## Seed metabolite differences between rice cultivars Kasalath (indica) and Nipponbare (japonica)

Mature seeds of two field-grown rice cultivars were compared by GC-TOF/MS of trimethylsilyl-derivatized extracts. Kasalath is a traditional aus/indica-type variety from South Asia, while Nipponbare is the temperate japonica cultivar used for the rice reference genome. Both were grown in the same field and harvested about 40 days after heading, so differences mainly reflect genotype.

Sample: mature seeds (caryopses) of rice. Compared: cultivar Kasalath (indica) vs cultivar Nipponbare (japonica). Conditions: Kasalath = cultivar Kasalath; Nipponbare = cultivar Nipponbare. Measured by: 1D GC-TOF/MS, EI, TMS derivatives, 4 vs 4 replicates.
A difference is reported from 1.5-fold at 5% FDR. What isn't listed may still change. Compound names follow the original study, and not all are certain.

Of 78 compounds compared, 20 were higher and 20 lower in “Kasalath” than in “Nipponbare”.

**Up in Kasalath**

| molecule | factor | same direction in |
| --- | --- | --- |
| Gluconic acid | 59x | 4/4 |
| Taxifolin | 48x | 4/4 |
| 4-Aminobutyric acid | 26x | 4/4 |
| Protocatechuic acid | 7.3x | 4/4 |
| Sorbitol | 7x | 4/4 |
| Erythritol | 5.9x | 4/4 |
| Threitol | 5.5x | 4/4 |
| Glycerol | 4.4x | 4/4 |
| Glyceric acid | 2.9x | 4/4 |
| 2-Hydroxyglutaric acid | 2.6x | 4/4 |
| Malic acid | 2.4x | 4/4 |
| Fumaric acid | 2.4x | 4/4 |
| Stearic acid | 2.3x | 4/4 |
| Raffinose | 2.3x | 4/4 |
| Xylitol or Arabitol | 2.2x | 4/4 |
| Xylose | 1.9x | 4/4 |
| Pantothenic acid | 1.8x | 4/4 |
| Uracil | 1.6x | 4/4 |
| MG 18:1 | 1.5x | 4/4 |
| Hexacosanoic acid | 1.5x | 4/4 |

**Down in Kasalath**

| name | factor | same direction in |
| --- | --- | --- |
| Glutamine | 16x | 4/4 |
| alpha-Tocopherol | 9.5x | 4/4 |
| Methionine | 5.8x | 4/4 |
| Aspartic acid | 4.6x | 4/4 |
| Histidine | 3.2x | 4/4 |
| Nicotianamine | 2.8x | 4/4 |
| Glutamic acid | 2.4x | 4/4 |
| Threonic acid | 2.3x | 4/4 |
| Fructose | 2.2x | 4/4 |
| Lysine | 2.1x | 4/4 |
| Ribose | 2.1x | 4/4 |
| Mannitol | 2.1x | 4/4 |
| Ornithine | 1.9x | 4/4 |
| Allantoin | 1.8x | 4/4 |
| myo-Inositol | 1.7x | 4/4 |
| Glucose | 1.7x | 4/4 |
| Threonine | 1.7x | 4/4 |
| Pyroglutamic acid | 1.6x | 4/4 |
| Cysteine | 1.6x | 4/4 |
| Glycerol 3-phosphate | 1.5x | 4/4 |

The flavanonol taxifolin (dihydroquercetin), a precursor of flavonoids and proanthocyanidins, is far higher in Kasalath, together with protocatechuic acid. Kasalath seeds also hold much more 4-aminobutyric acid (GABA) and gluconic acid, whereas glutamine, alpha-tocopherol, methionine and aspartic acid are lower. Each subspecies is represented here by a single cultivar, so not every difference should be read as a general indica-versus-japonica trait.